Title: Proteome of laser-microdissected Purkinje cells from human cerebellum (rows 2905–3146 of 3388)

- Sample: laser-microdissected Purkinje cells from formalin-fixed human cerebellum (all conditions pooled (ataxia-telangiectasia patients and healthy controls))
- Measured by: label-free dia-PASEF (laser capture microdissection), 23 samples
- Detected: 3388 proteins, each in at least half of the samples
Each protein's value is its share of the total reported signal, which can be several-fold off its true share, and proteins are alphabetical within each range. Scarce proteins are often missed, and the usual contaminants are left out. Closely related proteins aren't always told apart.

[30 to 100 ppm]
{"gene_name": "ABCB7", "name": "Iron-sulfur clusters transporter ABCB7, mitochondrial"}
{"gene_name": "ABTB3", "name": "Ankyrin repeat- and BTB/POZ domain-containing protein 3"}
{"gene_name": "ACTR10", "name": "Actin-related protein 10"}
{"gene_name": "AKAP12", "name": "A-kinase anchor protein 12"}
{"gene_name": "AMT", "name": "Aminomethyltransferase, mitochondrial"}
{"gene_name": "ANKRD13D", "name": "Ankyrin repeat domain-containing protein 13D"}
{"gene_name": "ANP32E", "name": "Acidic leucine-rich nuclear phosphoprotein 32 family member E"}
{"gene_name": "ARMC10", "name": "Armadillo repeat-containing protein 10"}
{"gene_name": "ARMCX3", "name": "Armadillo repeat-containing X-linked protein 3"}
{"gene_name": "ASTN1", "name": "Astrotactin-1"}
{"gene_name": "ASTN2", "name": "Astrotactin-2"}
{"gene_name": "ATG3", "name": "Ubiquitin-like-conjugating enzyme ATG3"}
{"gene_name": "BASP1", "name": "Brain acid soluble protein 1"}
{"gene_name": "BBS2", "name": "BBSome complex member BBS2"}
{"gene_name": "BTAF1", "name": "TATA-binding protein-associated factor 172"}
{"gene_name": "BYSL", "name": "Bystin"}
{"gene_name": "CAPS", "name": "Calcyphosin"}
{"gene_name": "CD9", "name": "CD9 antigen"}
{"gene_name": "CDH10", "name": "Cadherin-10"}
{"gene_name": "CELF4", "name": "CUGBP Elav-like family member 4"}
{"gene_name": "CERT1", "name": "Ceramide transfer protein"}
{"gene_name": "CETN2", "name": "Centrin-2"}
{"gene_name": "CHD1L", "name": "Chromodomain-helicase-DNA-binding protein 1-like"}
{"gene_name": "CHN2", "name": "Beta-chimaerin"}
{"gene_name": "CLIP1", "name": "CAP-Gly domain-containing linker protein 1"}
{"gene_name": "CORO7", "name": "Coronin-7"}
{"gene_name": "CPOX", "name": "Oxygen-dependent coproporphyrinogen-III oxidase, mitochondrial"}
{"gene_name": "CTSF", "name": "Cathepsin F"}
{"gene_name": "CYGB", "name": "Cytoglobin"}
{"gene_name": "DAAM1", "name": "Disheveled-associated activator of morphogenesis 1"}
{"gene_name": "DCAF6", "name": "DDB1- and CUL4-associated factor 6"}
{"gene_name": "DDX56", "name": "Probable ATP-dependent RNA helicase DDX56"}
{"gene_name": "DMBT1", "name": "Scavenger receptor cysteine-rich domain-containing protein DMBT1"}
{"gene_name": "DMKN", "name": "Dermokine"}
{"gene_name": "DNAJB14", "name": "DnaJ homolog subfamily B member 14"}
{"gene_name": "DNAJC13", "name": "DnaJ homolog subfamily C member 13"}
{"gene_name": "DNAJC30", "name": "DnaJ homolog subfamily C member 30, mitochondrial"}
{"gene_name": "DNMT1", "name": "DNA (cytosine-5)-methyltransferase 1"}
{"gene_name": "EFEMP1", "name": "EGF-containing fibulin-like extracellular matrix protein 1"}
{"gene_name": "EIF2B1", "name": "Translation initiation factor eIF2B subunit alpha"}
{"gene_name": "EIF3M", "name": "Eukaryotic translation initiation factor 3 subunit M"}
{"gene_name": "EPM2A", "name": "Laforin"}
{"gene_name": "ERAP1", "name": "Endoplasmic reticulum aminopeptidase 1"}
{"gene_name": "ESRRA", "name": "Steroid hormone receptor ERR1"}
{"gene_name": "FAM120C", "name": "Constitutive coactivator of PPAR-gamma-like protein 2"}
{"gene_name": "FAM3C", "name": "Protein FAM3C"}
{"gene_name": "FAM91A1", "name": "Protein FAM91A1"}
{"gene_name": "FECH", "name": "Ferrochelatase, mitochondrial"}
{"gene_name": "FEN1", "name": "Flap endonuclease 1"}
{"gene_name": "FHIP1B", "name": "FHF complex subunit HOOK-interacting protein 1B"}
{"gene_name": "FNTA", "name": "Protein farnesyltransferase/geranylgeranyltransferase type-1 subunit alpha"}
{"gene_name": "FUCA1", "name": "Tissue alpha-L-fucosidase"}
{"gene_name": "GATC", "name": "Glutamyl-tRNA(Gln) amidotransferase subunit C, mitochondrial"}
{"gene_name": "GBA1", "name": "Lysosomal acid glucosylceramidase"}
{"gene_name": "GC", "name": "Vitamin D-binding protein"}
{"gene_name": "GIT2", "name": "ARF GTPase-activating protein GIT2"}
{"gene_name": "GJA1", "name": "Gap junction alpha-1 protein"}
{"gene_name": "GK/GK3", "name": "Glycerol kinase"}
{"gene_name": "GLIPR2", "name": "Golgi-associated plant pathogenesis-related protein 1"}
{"gene_name": "GLYR1", "name": "Cytokine-like nuclear factor N-PAC"}
{"gene_name": "GNPAT", "name": "Dihydroxyacetone phosphate acyltransferase"}
{"gene_name": "GTF2B", "name": "Transcription initiation factor IIB"}
{"gene_name": "HLA-A", "name": "HLA class I histocompatibility antigen, A alpha chain"}
{"gene_name": "HLTF", "name": "Helicase-like transcription factor"}
{"gene_name": "HNRNPA0", "name": "Heterogeneous nuclear ribonucleoprotein A0"}
{"gene_name": "HOMER1", "name": "Homer protein homolog 1"}
{"gene_name": "HPF1", "name": "Histone PARylation factor 1"}
{"gene_name": "ILKAP", "name": "Integrin-linked kinase-associated serine/threonine phosphatase 2C"}
{"gene_name": "ITCH", "name": "E3 ubiquitin-protein ligase Itchy homolog"}
{"gene_name": "KATNAL1", "name": "Katanin p60 ATPase-containing subunit A-like 1"}
{"gene_name": "KLK10", "name": "Kallikrein-10"}
{"gene_name": "LACTB2", "name": "Endoribonuclease LACTB2"}
{"gene_name": "LAMB1", "name": "Laminin subunit beta-1"}
{"gene_name": "LAMC3", "name": "Laminin subunit gamma-3"}
{"gene_name": "LAMTOR1", "name": "Ragulator complex protein LAMTOR1"}
{"gene_name": "LINGO4", "name": "Leucine-rich repeat and immunoglobulin-like domain-containing nogo receptor-interacting protein 4"}
{"gene_name": "LMTK3", "name": "Serine/threonine-protein kinase LMTK3"}
{"gene_name": "LRCH1", "name": "Leucine-rich repeat and calponin homology domain-containing protein 1"}
{"gene_name": "LRRC57", "name": "Leucine-rich repeat-containing protein 57"}
{"gene_name": "LSM14B", "name": "Protein LSM14 homolog B"}
{"gene_name": "LUC7L", "name": "Putative RNA-binding protein Luc7-like 1"}
{"gene_name": "LXN", "name": "Latexin"}
{"gene_name": "LY6G6C", "name": "Lymphocyte antigen 6 complex locus protein G6c"}
{"gene_name": "MAP4K2", "name": "Mitogen-activated protein kinase kinase kinase kinase 2"}
{"gene_name": "MAP7D1", "name": "MAP7 domain-containing protein 1"}
{"gene_name": "MICAL3", "name": "[F-actin]-monooxygenase MICAL3"}
{"gene_name": "MRPL1", "name": "Large ribosomal subunit protein uL1m"}
{"gene_name": "MRPS18A", "name": "Large ribosomal subunit protein mL66"}
{"gene_name": "MTFR1L", "name": "Mitochondrial fission regulator 1-like"}
{"gene_name": "MTMR2", "name": "Phosphatidylinositol-3,5-bisphosphate 3-phosphatase MTMR2"}
{"gene_name": "MTREX", "name": "Exosome RNA helicase MTR4"}
{"gene_name": "MTX1", "name": "Metaxin-1"}
{"gene_name": "MYH3", "name": "Myosin-3"}
{"gene_name": "NDUFA4", "name": "Cytochrome c oxidase subunit NDUFA4"}
{"gene_name": "NEDD4L", "name": "E3 ubiquitin-protein ligase NEDD4-like"}
{"gene_name": "NF1", "name": "Neurofibromin"}
{"gene_name": "NIPBL", "name": "Nipped-B-like protein"}
{"gene_name": "NMT1", "name": "Glycylpeptide N-tetradecanoyltransferase 1"}
{"gene_name": "NOP2", "name": "28S rRNA (cytosine(4447)-C(5))-methyltransferase"}
{"gene_name": "NRBP2", "name": "Nuclear receptor-binding protein 2"}
{"gene_name": "NRXN2", "name": "Neurexin-2"}
{"gene_name": "NT5C1A", "name": "Cytosolic 5'-nucleotidase 1A"}
{"gene_name": "NUDCD3", "name": "NudC domain-containing protein 3"}
{"gene_name": "NUP88", "name": "Nuclear pore complex protein Nup88"}
{"gene_name": "PCBP3", "name": "Poly(rC)-binding protein 3"}
{"gene_name": "PDE1A", "name": "Dual specificity calcium/calmodulin-dependent 3',5'-cyclic nucleotide phosphodiesterase 1A"}
{"gene_name": "PDE4DIP", "name": "Myomegalin"}
{"gene_name": "PDPK1/PDPK2P", "name": "3-phosphoinositide-dependent protein kinase 1"}
{"gene_name": "PGAP1", "name": "GPI inositol-deacylase"}
{"gene_name": "PGAP4", "name": "GPI-N-acetylgalactosamine transferase PGAP4"}
{"gene_name": "PHLDB1", "name": "Pleckstrin homology-like domain family B member 1"}
{"gene_name": "PISD", "name": "Phosphatidylserine decarboxylase proenzyme, mitochondrial"}
{"gene_name": "PON2", "name": "Serum paraoxonase/arylesterase 2"}
{"gene_name": "PPM1K", "name": "Protein phosphatase Mn(2+)-dependent 1K"}
{"gene_name": "PPP4R4", "name": "Serine/threonine-protein phosphatase 4 regulatory subunit 4"}
{"gene_name": "PRPF38A", "name": "Pre-mRNA-splicing factor 38A"}
{"gene_name": "PRRC2A", "name": "Protein PRRC2A"}
{"gene_name": "PSMB8", "name": "Proteasome subunit beta type-8"}
{"gene_name": "RAB31", "name": "Ras-related protein Rab-31"}
{"gene_name": "RAB9A", "name": "Ras-related protein Rab-9A"}
{"gene_name": "RALGAPA1", "name": "Ral GTPase-activating protein subunit alpha-1"}
{"gene_name": "RAP1B", "name": "Ras-related protein Rap-1b"}
{"gene_name": "RBM26", "name": "RNA-binding protein 26"}
{"gene_name": "RFTN1", "name": "Raftlin"}
{"gene_name": "RIMS1", "name": "Regulating synaptic membrane exocytosis protein 1"}
{"gene_name": "RNF40", "name": "E3 ubiquitin-protein ligase BRE1B"}
{"gene_name": "RPS6KA4", "name": "Ribosomal protein S6 kinase alpha-4"}
{"gene_name": "RYR2", "name": "Ryanodine receptor 2"}
{"gene_name": "S100A2", "name": "Protein S100-A2"}
{"gene_name": "SCRIB", "name": "Protein scribble homolog"}
{"gene_name": "SDCBP", "name": "Syntenin-1"}
{"gene_name": "SEL1L", "name": "Protein sel-1 homolog 1"}
{"gene_name": "SERPINB5", "name": "Serpin B5"}
{"gene_name": "SF3A2", "name": "Splicing factor 3A subunit 2"}
{"gene_name": "SGTA", "name": "Small glutamine-rich tetratricopeptide repeat-containing protein alpha"}
{"gene_name": "SH2B1", "name": "SH2B adapter protein 1"}
{"gene_name": "SLC20A1", "name": "Sodium-dependent phosphate transporter 1"}
{"gene_name": "SLC35B2", "name": "Adenosine 3'-phospho 5'-phosphosulfate transporter 1"}
{"gene_name": "SLC6A1", "name": "Sodium- and chloride-dependent GABA transporter 1"}
{"gene_name": "SLMAP", "name": "Sarcolemmal membrane-associated protein"}
{"gene_name": "SPRYD4", "name": "SPRY domain-containing protein 4"}
{"gene_name": "SQOR", "name": "Sulfide:quinone oxidoreductase, mitochondrial"}
{"gene_name": "SRPRB", "name": "Signal recognition particle receptor subunit beta"}
{"gene_name": "STAG1", "name": "Cohesin subunit SA-1"}
{"gene_name": "STX16", "name": "Syntaxin-16"}
{"gene_name": "STX1A", "name": "Syntaxin-1A"}
{"gene_name": "STXBP5", "name": "Syntaxin-binding protein 5"}
{"gene_name": "SUN2", "name": "SUN domain-containing protein 2"}
{"gene_name": "TANC2", "name": "Protein TANC2"}
{"gene_name": "TBC1D24", "name": "TBC1 domain family member 24"}
{"gene_name": "TBL2", "name": "Transducin beta-like protein 2"}
{"gene_name": "TBRG4", "name": "FAST kinase domain-containing protein 4"}
{"gene_name": "TCP11L1", "name": "T-complex protein 11-like protein 1"}
{"gene_name": "TERF2", "name": "Telomeric repeat-binding factor 2"}
{"gene_name": "TEX10", "name": "Testis-expressed protein 10"}
{"gene_name": "TFCP2", "name": "Alpha-globin transcription factor CP2"}
{"gene_name": "THBS1", "name": "Thrombospondin-1"}
{"gene_name": "TIAM1", "name": "Rho guanine nucleotide exchange factor TIAM1"}
{"gene_name": "TMED2", "name": "Transmembrane emp24 domain-containing protein 2"}
{"gene_name": "TUBGCP2", "name": "Gamma-tubulin complex component 2"}
{"gene_name": "UBA5", "name": "Ubiquitin-like modifier-activating enzyme 5"}
{"gene_name": "UBE4A", "name": "Ubiquitin conjugation factor E4 A"}
{"gene_name": "USP15", "name": "Ubiquitin carboxyl-terminal hydrolase 15"}
{"gene_name": "USP47", "name": "Ubiquitin carboxyl-terminal hydrolase 47"}
{"gene_name": "VAMP1", "name": "Vesicle-associated membrane protein 1"}
{"gene_name": "VSTM2L", "name": "V-set and transmembrane domain-containing protein 2-like protein"}
{"gene_name": "WWOX", "name": "WW domain-containing oxidoreductase"}
{"gene_name": "XPNPEP1", "name": "Xaa-Pro aminopeptidase 1"}
{"gene_name": "ZER1", "name": "Protein zer-1 homolog"}
{"gene_name": "ZG16B", "name": "Pancreatic adenocarcinoma up-regulated factor"}
{"gene_name": "ZNF512", "name": "Zinc finger protein 512"}

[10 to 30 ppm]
{"symbol": "ADO", "description": "2-aminoethanethiol dioxygenase"}
{"symbol": "AMBP", "description": "Protein AMBP"}
{"symbol": "ATG5", "description": "Autophagy protein 5"}
{"symbol": "ATP12A", "description": "Potassium-transporting ATPase alpha chain 2"}
{"symbol": "C1QC", "description": "Complement C1q subcomponent subunit C"}
{"symbol": "CADM3", "description": "Cell adhesion molecule 3"}
{"symbol": "CCDC91", "description": "Coiled-coil domain-containing protein 91"}
{"symbol": "CDC73", "description": "Parafibromin"}
{"symbol": "CHAMP1", "description": "Chromosome alignment-maintaining phosphoprotein 1"}
{"symbol": "CLCN4", "description": "H(+)/Cl(-) exchange transporter 4"}
{"symbol": "CNOT3", "description": "CCR4-NOT transcription complex subunit 3"}
{"symbol": "COG1", "description": "Conserved oligomeric Golgi complex subunit 1"}
{"symbol": "COL6A2", "description": "Collagen alpha-2(VI) chain"}
{"symbol": "COPZ1", "description": "Coatomer subunit zeta-1"}
{"symbol": "CRABP2", "description": "Cellular retinoic acid-binding protein 2"}
{"symbol": "CTNNBL1", "description": "Beta-catenin-like protein 1"}
{"symbol": "CTPS2", "description": "CTP synthase 2"}
{"symbol": "CTSV", "description": "Cathepsin L2"}
{"symbol": "DAAM2", "description": "Disheveled-associated activator of morphogenesis 2"}
{"symbol": "DHX36", "description": "ATP-dependent DNA/RNA helicase DHX36"}
{"symbol": "DLGAP1", "description": "Disks large-associated protein 1"}
{"symbol": "DNAJA4", "description": "DnaJ homolog subfamily A member 4"}
{"symbol": "EMC7", "description": "Endoplasmic reticulum membrane protein complex subunit 7"}
{"symbol": "ERC2", "description": "ERC protein 2"}
{"symbol": "ETNPPL", "description": "Ethanolamine-phosphate phospho-lyase"}
{"symbol": "EXD2", "description": "Exonuclease 3'-5' domain-containing protein 2"}
{"symbol": "EXOSC6", "description": "Exosome complex component MTR3"}
{"symbol": "FADS2", "description": "Acyl-CoA 6-desaturase"}
{"symbol": "FARS2", "description": "Phenylalanine--tRNA ligase, mitochondrial"}
{"symbol": "FN1", "description": "Fibronectin"}
{"symbol": "GCC2", "description": "GRIP and coiled-coil domain-containing protein 2"}
{"symbol": "GIGYF2", "description": "GRB10-interacting GYF protein 2"}
{"symbol": "GLRX5", "description": "Glutaredoxin-related protein 5, mitochondrial"}
{"symbol": "IFIT2", "description": "Interferon-induced protein with tetratricopeptide repeats 2"}
{"symbol": "ILK", "description": "Scaffold protein ILK"}
{"symbol": "INPP5F", "description": "Phosphatidylinositide phosphatase SAC2"}
{"symbol": "LSM14A", "description": "Protein LSM14 homolog A"}
{"symbol": "LY6D", "description": "Lymphocyte antigen 6D"}
{"symbol": "MED4", "description": "Mediator of RNA polymerase II transcription subunit 4"}
{"symbol": "MRPL28", "description": "Large ribosomal subunit protein bL28m"}
{"symbol": "MRPL43", "description": "Large ribosomal subunit protein mL43"}
{"symbol": "MRPL48", "description": "Large ribosomal subunit protein mL48"}
{"symbol": "MTX3", "description": "Metaxin-3"}
{"symbol": "NAA10", "description": "N-alpha-acetyltransferase 10"}
{"symbol": "NBN", "description": "Nibrin"}
{"symbol": "NHLRC2", "description": "NHL repeat-containing protein 2"}
{"symbol": "NLGN2", "description": "Neuroligin-2"}
{"symbol": "NOL3", "description": "Nucleolar protein 3"}
{"symbol": "PHF24", "description": "PHD finger protein 24"}
{"symbol": "PIGS", "description": "GPI-anchor transamidase component PIGS"}
{"symbol": "PIK3R4", "description": "Phosphoinositide 3-kinase regulatory subunit 4"}
{"symbol": "PLCXD3", "description": "PI-PLC X domain-containing protein 3"}
{"symbol": "PPIE", "description": "Peptidyl-prolyl cis-trans isomerase E"}
{"symbol": "PSAPL1", "description": "Proactivator polypeptide-like 1"}
{"symbol": "PTPRA", "description": "Receptor-type tyrosine-protein phosphatase alpha"}
{"symbol": "RET", "description": "Proto-oncogene tyrosine-protein kinase receptor Ret"}
{"symbol": "RIC8A", "description": "Chaperone Ric-8A"}
{"symbol": "RMC1", "description": "Regulator of MON1-CCZ1 complex"}
{"symbol": "SH3BGRL2", "description": "SH3 domain-binding glutamic acid-rich-like protein 2"}
{"symbol": "SIRT5", "description": "NAD-dependent protein deacylase sirtuin-5, mitochondrial"}
{"symbol": "SLC27A1", "description": "Long-chain fatty acid transport protein 1"}
{"symbol": "SNRPB2", "description": "U2 small nuclear ribonucleoprotein B''"}
{"symbol": "SPATS2L", "description": "SPATS2-like protein"}
{"symbol": "TAOK2", "description": "Serine/threonine-protein kinase TAO2"}
{"symbol": "TRAF3", "description": "TNF receptor-associated factor 3"}
{"symbol": "TRMT6", "description": "tRNA (adenine(58)-N(1))-methyltransferase non-catalytic subunit TRM6"}
{"symbol": "TWF2", "description": "Twinfilin-2"}
{"symbol": "UBE4B", "description": "Ubiquitin conjugation factor E4 B"}
{"symbol": "USP39", "description": "Ubiquitin carboxyl-terminal hydrolase 39"}
{"symbol": "UTP15", "description": "U3 small nucleolar RNA-associated protein 15 homolog"}
{"symbol": "VCPIP1", "description": "Deubiquitinating protein VCPIP1"}